Title: Rattus norvegicus G6pc, Amine oxidase

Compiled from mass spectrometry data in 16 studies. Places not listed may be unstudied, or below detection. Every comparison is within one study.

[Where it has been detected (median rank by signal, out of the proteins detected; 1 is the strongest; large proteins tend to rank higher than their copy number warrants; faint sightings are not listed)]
  RCS cells: rank 430 of 3400 (1 study)
  cultured neuronal cells: rank 660 of 6300 (1 study)
  astrocytes: rank 980 of 3700 (1 study)
  INS-1 cells: rank 1200 of 5000 (1 study)
  cardiac fibroblasts: rank 1200 of 2800 (1 study)
  oligodendrocyte precursor cells: rank 1400 of 3400 (1 study)
  cardiomyocytes: rank 1700 of 4200 (2 studies, 980 to 2300)
  cortical neurons: rank 1900 of 4700 (1 study)
  ovary: rank 1400 of 2400 (1 study)
  R28 cells: rank 1900 of 4200 (1 study)
  liver: rank 2100 of 3900 (4 studies, 1500 to 2500)
  nucleus accumbens: rank 2800 of 4600 (1 study)
  hippocampus: rank 2900 of 4800 (1 study)